**Homo sapiens XRN2 (5'-3' exoribonuclease 2) [Q9H0D6] (entries 1 to 249 of 997)**

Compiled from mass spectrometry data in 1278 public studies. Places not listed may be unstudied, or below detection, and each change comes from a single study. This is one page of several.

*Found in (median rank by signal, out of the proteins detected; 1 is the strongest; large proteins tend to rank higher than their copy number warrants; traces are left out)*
* Flp-In T-REx 293 cells; rank 210 of 8300 (1 study)
* embryoid bodies; rank 220 of 7200 (1 study)
* 1BR3-hTERT cells; rank 220 of 7400 (1 study)
* A549 cells (Homo sapiens with Human adenovirus C serotype 5); rank 200 of 5600 (1 study)
* RC-K8 cells; rank 270 of 7800 (1 study)
* A549 cells (Homo sapiens with Simian adenovirus Y25 with Severe acute respiratory syndrome coronavirus 2); rank 250 of 6400 (1 study)
* MDA-MB-231-LM2 cells; rank 250 of 5600 (1 study)
* SNU-C5 cells; rank 300 of 8000 (1 study)
* SNU-C5 cells (Homo sapiens with Escherichia coli); rank 320 of 9100 (1 study)
* cultured breast cell line; rank 280 of 6900 (1 study)
* A549-hACE2 cells (Homo sapiens with Severe acute respiratory syndrome coronavirus 2); rank 290 of 6700 (1 study)
* A549-hACE2 cells; rank 290 of 6700 (1 study)
* K029A cells; rank 320 of 6600 (1 study)
* cervical squamous cell carcinoma cells; rank 320 of 6300 (1 study)
* giant cell tumor of bone cells; rank 340 of 7000 (1 study)
* MEL202 R625G-DEG cells; rank 360 of 7900 (1 study)
* fibroblasts (Homo sapiens with Human betaherpesvirus 5); rank 350 of 6900 (1 study)
* LS180 cells; rank 440 of 11000 (1 study)
* CHP-212 cells; rank 190 of 1900 (1 study)
* NALM-6 cells; rank 400 of 8100 (1 study)
* HCCLM3 cells; rank 340 of 5800 (1 study)
* MCF7 and T47D cells; rank 380 of 7400 (1 study)
* ovarian clear cell carcinoma cells; rank 350 of 6100 (1 study)
* 1321N1 cells; rank 470 of 11000 (1 study)
* osteosarcoma cells; rank 390 of 7100 (1 study)
* urothelial tumoroids; rank 290 of 3800 (1 study)
* HBLAK cells; rank 230 of 2400 (1 study)
* SW1710 cells; rank 240 of 2500 (1 study)
* embryonic stem cells; rank 400 of 7100 (6 studies, 370 to 1700)
* bladder cancer cell lines; rank 340 of 4900 (1 study)
* OMM2.3 cells; rank 280 of 3300 (1 study)
* HEK293T cells (Homo sapiens with Severe acute respiratory syndrome coronavirus 2); rank 360 of 5200 (1 study)
* MOLT-4 cells; rank 380 of 5600 (2 studies, 260 to 500)
* SF188 cells; rank 270 of 2800 (1 study)
* KBM-7 cells; rank 460 of 7500 (1 study)
* HAP1 cells; rank 440 of 7000 (12 studies, middle half 350 to 830)
* stem cell-derived cerebral organoids; rank 400 of 5600 (1 study)
* lung microvascular endothelial cells; rank 360 of 4600 (1 study)
* 451Lu cells; rank 340 of 4000 (1 study)
* iPSC-derived neuronal cells; rank 470 of 7600 (1 study)
* urothelial tumor cells; rank 330 of 3700 (1 study)
* Huh7 cells (Homo sapiens with SARS coronavirus); rank 440 of 6500 (1 study)
* OCI-Ly1 cells; rank 490 of 7900 (1 study)
* VM-Cub-1 cells; rank 270 of 2400 (1 study)
* D283 Med cells; rank 540 of 9600 (1 study)
* PSN1 cells; rank 530 of 8900 (1 study)
* iPSC-derived neural cells; rank 520 of 8300 (1 study)
* cancer cell lines; rank 480 of 6900 (2 studies, 420 to 540)
* LM2 cells; rank 490 of 7400 (1 study)
* EA.hy926 cells; rank 510 of 7900 (2 studies, 390 to 630)
* 92-1 cells; rank 310 of 2900 (1 study)
* A549 cells (Homo sapiens with Influenza A virus); rank 490 of 7100 (4 studies, 310 to 760)
* THP-1 macrophages (Homo sapiens with Vaccinia virus); rank 500 of 7200 (1 study)
* SW480 cells; rank 480 of 6500 (9 studies, middle half 410 to 520)
* UPMM3 cells; rank 340 of 3200 (1 study)
* SK-MEL-28 cells; rank 500 of 7000 (2 studies)
* A549 cells (Homo sapiens with Influenza B virus); rank 440 of 5300 (1 study)
* NCI-H1568 cells; rank 510 of 7200 (1 study)
* C-28/I2 cells; rank 380 of 3800 (1 study)
* WaGa cells (Homo sapiens with Merkel cell polyomavirus); rank 400 of 4200 (1 study)
* MDA-MB-435 cells; rank 280 of 2000 (1 study)
* JJN-3 cells; rank 590 of 8400 (1 study)
* CD4+CCR6+ T cells; rank 460 of 5000 (1 study)
* SW620 cells; rank 460 of 5000 (6 studies, 330 to 760)
* fibroblasts (Homo sapiens with Murine respirovirus); rank 560 of 7300 (1 study)
* KYSE-270 cells; rank 600 of 8300 (1 study)
* Huh7 cells (Homo sapiens with Severe acute respiratory syndrome coronavirus 2); rank 510 of 5900 (2 studies, 440 to 590)
* PeTa cells; rank 410 of 3700 (1 study)
* renal proximal tubular epithelial cells (Homo sapiens with BK polyomavirus); rank 590 of 7500 (1 study)
* mammary epithelial and breast cancer cell lines; rank 450 of 4300 (1 study)
* renal proximal tubular epithelial cells; rank 600 of 7500 (1 study)
* RKO cells; rank 520 of 5600 (8 studies, middle half 430 to 650)
* TEX cells; rank 570 of 6800 (1 study)
* HFFF-TERT fibroblasts (Homo sapiens with Human betaherpesvirus 5); rank 590 of 7000 (2 studies, 530 to 650)
* urothelial cells (Homo sapiens with BK polyomavirus); rank 610 of 7500 (1 study)
* HK-2 cells (Homo sapiens with Severe acute respiratory syndrome coronavirus 2); rank 460 of 4300 (1 study)
* B-ALL cells; rank 300 of 1800 (1 study)
* A673 cells; rank 540 of 5900 (2 studies, 450 to 640)
* MDA-MB-468 cells; rank 530 of 5600 (5 studies, 330 to 1400)
* peripheral blood leukemia cells; rank 540 of 5600 (3 studies, 530 to 810)
* Merkel cell carcinoma xenograft tumor (Homo sapiens with Mus musculus); rank 740 of 11000 (1 study)
* prostate cancer cells; rank 660 of 8400 (2 studies, 620 to 700)
* hESC-derived organoids; rank 610 of 7200 (1 study)
* SK-N-SH cells (Homo sapiens with Severe acute respiratory syndrome coronavirus 2); rank 500 of 4600 (1 study)
* urothelial cells; rank 650 of 7500 (1 study)
* iPSC-derived midbrain progenitor cells; rank 620 of 6700 (1 study)
* Kasumi-1 cells; rank 540 of 5000 (2 studies, 420 to 670)
* peripheral blood AML blasts; rank 570 of 5500 (1 study)
* U1 cells (Homo sapiens with Human immunodeficiency virus 1); rank 620 of 6400 (1 study)
* 293T cells (Homo sapiens with Severe acute respiratory syndrome coronavirus 2); rank 670 of 7600 (1 study)
* KM12L4a cells; rank 580 of 5600 (1 study)
* dermal microvascular endothelial cells; rank 640 of 6700 (2 studies, 550 to 720)
* BT-549 cells; rank 600 of 5900 (4 studies, 270 to 1600)
* SW480 and SW620 cells; rank 480 of 3700 (1 study)
* N/TERT-1 keratinocytes; rank 650 of 6900 (1 study)
* OVCAR-3 cells; rank 740 of 8700 (2 studies, 590 to 890)
* KCNR cells; rank 740 of 8700 (1 study)
* peripheral blood mononuclear cells; rank 620 of 5900 (5 studies, 500 to 2200)
* 1411H cells; rank 360 of 2100 (1 study)
* Patu-T cells; rank 420 of 2800 (1 study)
* cultured cancer cells; rank 730 of 8300 (1 study)
* intermediate monocytes; rank 520 of 4100 (1 study)
* CD34+ hematopoietic stem/progenitor cells; rank 670 of 7000 (1 study)
* acute myeloid leukemia cells; rank 530 of 4300 (1 study)
* SaOS-2 cells; rank 590 of 5400 (2 studies, 380 to 810)
* AML blasts; rank 610 of 5800 (2 studies, 590 to 640)
* A549 cells; rank 640 of 6200 (31 studies, middle half 530 to 860)
* SUM159PT cells; rank 610 of 5600 (6 studies, 380 to 1300)
* MKL-1 cells (Homo sapiens with Merkel cell polyomavirus); rank 510 of 3900 (1 study)
* induced pluripotent stem cells; rank 680 of 7000 (20 studies, middle half 500 to 900)
* LS1034 cells; rank 730 of 7900 (1 study)
* TIG-3 cells; rank 670 of 6700 (1 study)
* Huh7 cells; rank 670 of 6500 (14 studies, middle half 520 to 1000)
* VCaP cells; rank 650 of 6300 (2 studies, 550 to 760)
* JeKo-1 cells; rank 620 of 5500 (1 study)
* T-REx-293 cells; rank 700 of 7100 (2 studies, 620 to 780)
* GSC456 glioblastoma stem cells; rank 700 of 7000 (1 study)
* GAMG cells; rank 700 of 7000 (2 studies, 650 to 740)
* Mast97 cells; rank 780 of 8700 (1 study)
* SU.86.86 cells; rank 750 of 7900 (1 study)
* BT-474 cells; rank 640 of 5800 (4 studies, 220 to 1000)
* UM-UC-3 cells; rank 540 of 4100 (2 studies, 320 to 760)
* glioma stem cells; rank 710 of 7000 (3 studies, 700 to 830)
* AC16 cells (Homo sapiens with Severe acute respiratory syndrome coronavirus 2); rank 560 of 4400 (1 study)
* HEK293 Flp-In cells; rank 780 of 8400 (1 study)
* Ewing sarcoma xenograft tumors (Homo sapiens with Mus musculus); rank 640 of 5600 (1 study)
* MelJuSo cells; rank 610 of 5000 (2 studies, 570 to 650)
* RD cells; rank 750 of 7700 (2 studies, 550 to 960)
* QBI-293 cells; rank 720 of 7000 (1 study)
* U937 cells; rank 660 of 5800 (5 studies, 370 to 1300)
* HCT116 cells; rank 620 of 5100 (34 studies, middle half 440 to 750)
* HUVEC-CS cells; rank 670 of 5900 (1 study)
* valve interstitial cells; rank 750 of 7600 (1 study)
* MAST109 cells; rank 820 of 8700 (1 study)
* RS4;11 cells; rank 670 of 5800 (1 study)
* pericytes; rank 710 of 6500 (1 study)
* NCI-H929 cells; rank 810 of 8500 (1 study)
* LN-229 cells; rank 470 of 2900 (1 study)
* iPS cells; rank 510 of 3400 (5 studies, 410 to 860)
* spleen; rank 500 of 3200 (1 study)
* NCI-H660 cells; rank 870 of 9500 (1 study)
* SCC61 cells; rank 510 of 3300 (1 study)
* GP2d cells; rank 710 of 6200 (1 study)
* EBC-1 cells; rank 770 of 7100 (1 study)
* SH-SY5Y cells; rank 770 of 7100 (15 studies, middle half 690 to 1100)
* low-grade serous ovarian cancer cells; rank 530 of 3400 (1 study)
* gastric cancer cell lines; rank 790 of 7500 (1 study)
* H9 embryonic stem cells; rank 620 of 4600 (1 study)
* SCC13 cells; rank 610 of 4400 (1 study)
* Flp-In 293 cells; rank 820 of 7700 (1 study)
* LUHMES cells; rank 640 of 4700 (2 studies, 610 to 680)
* COR-L24 cells; rank 870 of 8500 (1 study)
* SCaBER cells; rank 690 of 5400 (1 study)
* SNU-423 cells; rank 770 of 6600 (1 study)
* CD4+ T cells; rank 690 of 5200 (4 studies, 490 to 940)
* UT-7 cells; rank 740 of 5900 (1 study)
* pancreatic cancer cells; rank 760 of 6300 (3 studies, 680 to 870)
* 293T cells; rank 710 of 5400 (2 studies, 680 to 730)
* AML cells; rank 750 of 6000 (3 studies, 600 to 1400)
* PL-21 cells; rank 740 of 5700 (1 study)
* Huh7 cells (Homo sapiens with MERS coronavirus); rank 800 of 6900 (1 study)
* SKOV3-IP1 cells; rank 770 of 6300 (1 study)
* NCH82 cells; rank 500 of 2600 (1 study)
* pancreatic duct-like organoids; rank 700 of 5200 (2 studies, 440 to 970)
* P12-ICHIKAWA cells; rank 560 of 3300 (1 study)
* KM12 cells; rank 730 of 5500 (2 studies, 540 to 920)
* UPMM2 cells; rank 540 of 3000 (1 study)
* ES-2 cells; rank 690 of 4800 (1 study)
* HD-MB03 cells; rank 660 of 4300 (2 studies, 490 to 830)
* SIG-M5 cells; rank 770 of 5800 (1 study)
* OCI-AML5 cells; rank 780 of 5900 (1 study)
* SET-2 cells; rank 780 of 5900 (1 study)
* JHOC-5 cells; rank 840 of 6900 (2 studies, 780 to 900)
* cholangiocytes; rank 880 of 7500 (1 study)
* CD3+ T cells; rank 570 of 3100 (1 study)
* SeAx cells; rank 610 of 3500 (1 study)
* NB1 cells; rank 940 of 8300 (2 studies, 840 to 1000)
* MM6 cells; rank 790 of 5900 (1 study)
* HMC3 cells; rank 930 of 8100 (2 studies, 740 to 1100)
* 22Rv1 cells; rank 740 of 5100 (9 studies, middle half 690 to 1100)
* kidney tubular epithelial cells; rank 1000 of 9200 (1 study)
* CD34+ bone marrow cells; rank 660 of 4100 (1 study)
* A549 cells (Homo sapiens with Severe acute respiratory syndrome coronavirus 2); rank 660 of 4100 (4 studies, 500 to 810)
* A375R cells; rank 790 of 5600 (1 study)
* T-ALL cells; rank 720 of 4800 (2 studies, 650 to 800)
* NB4 cells; rank 740 of 4900 (2 studies, 710 to 770)
* HEL92.1.7 cells; rank 800 of 5800 (1 study)
* HFFF-TERT fibroblasts (Homo sapiens with Vaccinia virus); rank 880 of 6900 (2 studies, 590 to 1200)
* naive T cells; rank 780 of 5400 (1 study)
* HFFF-TERT fibroblasts; rank 880 of 6900 (2 studies, 590 to 1200)
* ME-1 cells; rank 800 of 5800 (1 study)
* TT cells; rank 960 of 8100 (1 study)
* CCRF-CEM cells; rank 640 of 3600 (1 study)
* KG-1a cells; rank 820 of 6000 (1 study)
* HEK293T cells; rank 770 of 5200 (47 studies, middle half 540 to 1000)
* neuroblastoma cells; rank 550 of 2700 (2 studies, 510 to 600)
* trophectoderm-like cells; rank 1000 of 8600 (1 study)
* Ewing sarcoma cells; rank 920 of 7300 (1 study)
* HepG2 cells; rank 830 of 6000 (20 studies, middle half 680 to 1100)
* SKM-1 cells; rank 830 of 6000 (1 study)
* SK-MEL-147 cells; rank 960 of 8000 (1 study)
* medulloblastoma; rank 940 of 7700 (2 studies, 780 to 1100)
* THP-1 cells; rank 710 of 4400 (19 studies, middle half 540 to 920)
* VL-17A cells; rank 840 of 6100 (1 study)
* SK-N-BE(2) cells; rank 870 of 6600 (2 studies, 530 to 1200)
* OCI-AML2 cells; rank 840 of 6100 (1 study)
* EOL-1 cells; rank 830 of 5900 (1 study)
* neural stem cells; rank 990 of 8400 (2 studies, 480 to 1500)
* SCC-25 cells; rank 620 of 3300 (1 study)
* naive pluripotent stem cells; rank 710 of 4300 (1 study)
* honeycomb cyst airway; rank 650 of 3500 (1 study)
* PNT1A cells; rank 790 of 5300 (1 study)
* HMy2.C1R cells; rank 960 of 7700 (1 study)
* conventional CD4+ T cells; rank 600 of 3000 (1 study)
* KG-1 cells; rank 850 of 6000 (1 study)
* colon cancer cells; rank 860 of 6100 (1 study)
* IGROV1 cells; rank 790 of 5200 (1 study)
* THP-1 cells (Homo sapiens with Semliki Forest virus); rank 770 of 4900 (1 study)
* Hep3B2.1-7 cells; rank 900 of 6600 (1 study)
* A431/CCKBR cells; rank 660 of 3500 (1 study)
* RH36 cells; rank 720 of 4300 (1 study)
* A549-ACE2 cells (Homo sapiens with Severe acute respiratory syndrome coronavirus 2); rank 840 of 5700 (3 studies, 370 to 940)
* lymphoma cell lines; rank 1100 of 9100 (1 study)
* NIH:OVCAR-3 cells; rank 790 of 4900 (1 study)
* liver sinusoidal endothelial cells; rank 930 of 6800 (1 study)
* HSMM-C3 cells; rank 720 of 4100 (1 study)
* Panc 10.05 cells; rank 830 of 5500 (1 study)
* regulatory T cells; rank 630 of 3100 (1 study)
* Caco-2 cells (Homo sapiens with Severe acute respiratory syndrome coronavirus 2); rank 800 of 5100 (4 studies, 710 to 950)
* OV81.2 cells; rank 960 of 7200 (1 study)
* RMG-1 cells; rank 570 of 2500 (1 study)
* Hs 578T cells; rank 850 of 5600 (2 studies, 480 to 1200)
* A2780 cells; rank 970 of 7300 (3 studies, 940 to 1200)
* A-498 cells; rank 830 of 5300 (2 studies, 650 to 1000)
* memory T cells; rank 840 of 5500 (1 study)
* PC-3 cells; rank 870 of 5800 (10 studies, middle half 770 to 1000)
* SK-MEL-2 cells; rank 920 of 6600 (1 study)
* iPSC-derived cardiomyocyte differentiation culture; rank 750 of 4400 (1 study)
* SD-1 cells; rank 870 of 5700 (1 study)
* H441 cells; rank 1000 of 7600 (3 studies, 860 to 2200)
* HT-29 cells; rank 980 of 7100 (6 studies, 290 to 1300)
* Huh1 cells; rank 890 of 5900 (2 studies, 480 to 1300)
* A375 cells; rank 870 of 5600 (12 studies, middle half 720 to 990)
* A549-ACE2 cells; rank 880 of 5700 (3 studies, 340 to 1000)
* tumor pericytes; rank 870 of 5600 (1 study)
* HK-2 cells; rank 790 of 4600 (2 studies, 600 to 980)
* cortical plate; rank 590 of 2600 (1 study)
* CHME3 cells; rank 720 of 3800 (1 study)
* mobilized peripheral blood CD34+ cells; rank 1100 of 8300 (1 study)